# BT_2560 (SusC homolog), Bacteroides thetaiotaomicron [Q8A4N9]

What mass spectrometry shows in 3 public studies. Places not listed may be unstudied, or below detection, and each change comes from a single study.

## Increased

- mucin vs glucose as sole carbon source — Bacteroides thetaiotaomicron VPI-5482 cultures in minimal medium — quantified only in Mucin (n=3)

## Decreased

- glucose-6-phosphate dehydrogenase (BT1221) deletion vs wild type — outer membrane vesicles from cultures of Bacteroides thetaiotaomicron VPI-5482 — 35× (n=5)
- ppGpp0 in rokA deletion vs rokA deletion alone — whole cells of Bacteroides thetaiotaomicron VPI-5482 — 1.8× (n=5)